# Bos taurus APPL1 protein (APPL1)

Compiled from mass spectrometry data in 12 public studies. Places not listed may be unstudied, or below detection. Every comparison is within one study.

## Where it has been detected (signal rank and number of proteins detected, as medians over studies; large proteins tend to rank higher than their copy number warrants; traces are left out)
  MDBK cells	#670 of 3100 (1 study)
  arcuate nucleus	#860 of 4300 (1 study)
  MDBK cells (Bos taurus with Caprine alphaherpesvirus 1)	#750 of 3100 (1 study)
  anterior pituitary	#870 of 3800 (1 study)
  submandibular gland	#850 of 3100 (1 study)
  kidney	#1200 of 5200 (1 study)
  endometrial epithelial cells	#730 of 1700 (1 study)
  testis	#1400 of 4400 (1 study)
  granulosa cells	#1800 of 4100 (1 study)
  myoblasts	#2200 of 4800 (1 study)
  rumen epithelium	#2000 of 3000 (1 study)

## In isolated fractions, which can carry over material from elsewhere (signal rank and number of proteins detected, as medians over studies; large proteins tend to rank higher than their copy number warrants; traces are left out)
  seminal plasma, extracellular vesicles	#310 of 1800 (1 study)
  endometrium, decellularized extracellular matrix	#370 of 1900 (1 study)
  oviduct, decellularized extracellular matrix	#420 of 2500 (1 study)
  ovarian cortex, decellularized extracellular matrix	#390 of 1900 (1 study)
  ovarian medulla, decellularized extracellular matrix	#430 of 2200 (1 study)